**ARF5 ADP-ribosylation factor 5, Gallus gallus [A0A1D5P090]**

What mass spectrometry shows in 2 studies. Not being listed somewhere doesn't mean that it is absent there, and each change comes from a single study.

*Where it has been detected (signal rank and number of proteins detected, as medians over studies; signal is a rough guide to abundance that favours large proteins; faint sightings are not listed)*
* chondrogenic micromass culture: #380 of 5900 (1 study)
* DT40 cells: #990 of 6100 (1 study)

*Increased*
* day 6 vs day 1 of chondrogenic culture — chondrogenic micromass cultures from chicken embryonic limb bud chondroprogenitor cells — 1.7× (n=3)